hisZ, ATP phosphoribosyltransferase regulatory subunit in Bacillus subtilis [O34459]

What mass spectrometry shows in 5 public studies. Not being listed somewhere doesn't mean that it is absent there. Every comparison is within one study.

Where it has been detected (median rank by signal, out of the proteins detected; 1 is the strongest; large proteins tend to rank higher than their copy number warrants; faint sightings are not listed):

- pellicle biofilm  #440 of 2500 (1 study)
- spores  #700 of 1800 (1 study)
- spores and germinating cells  #750 of 1500 (1 study)

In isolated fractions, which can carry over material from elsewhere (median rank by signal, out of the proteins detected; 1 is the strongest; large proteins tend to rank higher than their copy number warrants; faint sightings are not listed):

- cultured cells, cytosol  #290 of 1100 (1 study)

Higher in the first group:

- Bacillus subtilis PY79 wild-type cells | 3% ethanol (60 min) vs untreated | quantified only in WT ethanol (n=3)
- Bacillus subtilis PY79 cells with clean deletion of rsbRA-rsbS and all other stressosome components | 3% ethanol (60 min) vs untreated, in stressosome deletion strain | quantified only in Deletion ethanol (n=3)
- Bacillus subtilis PY79 cells with stop codons in rsbRA and rsbS and deletion of other stressosome components | 3% ethanol (60 min) vs untreated, in rsbRA/rsbS stop-codon strain | quantified only in Stop ethanol (n=3)